## sod1 – Superoxide dismutase [Cu-Zn], Danio rerio

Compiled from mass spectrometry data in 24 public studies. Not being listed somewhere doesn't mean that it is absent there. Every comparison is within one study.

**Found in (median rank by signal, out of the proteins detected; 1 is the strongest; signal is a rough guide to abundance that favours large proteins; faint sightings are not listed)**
gastrointestinal tract; rank 13 of 1700 (1 study)
brain; rank 54 of 800 (1 study)
endothelial cells; rank 94 of 2000 (1 study)
testis; rank 94 of 1100 (1 study)
liver; rank 170 of 3000 (2 studies, 56 to 290)
larval trunk; rank 250 of 5700 (1 study)
PAC2 cells; rank 270 of 6400 (1 study)
larva; rank 220 of 3500 (2 studies, 100 to 330)
sperm; rank 270 of 4700 (1 study)
eye; rank 180 of 1700 (2 studies, 140 to 210)
telencephalon; rank 92 of 420 (2 studies, 27 to 160)
medulla oblongata; rank 110 of 580 (1 study)
embryo; rank 260 of 2700 (4 studies, 190 to 1100)
ventricle; rank 410 of 5000 (1 study)
atrium; rank 420 of 5300 (1 study)
heart; rank 230 of 1200 (1 study)
retina; rank 270 of 1300 (1 study)
tectum and habenula; rank 240 of 720 (1 study)
gut; rank 220 of 480 (1 study)

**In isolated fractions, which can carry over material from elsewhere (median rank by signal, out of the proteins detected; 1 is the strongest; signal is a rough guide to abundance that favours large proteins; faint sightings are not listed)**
lens, cortex; rank 280 of 1600 (1 study)
retina photoreceptors, outer segments; rank 240 of 1000 (1 study)
lens, nucleus; rank 290 of 1500 (1 study)
skeletal muscle, mitochondria; rank 320 of 1100 (1 study)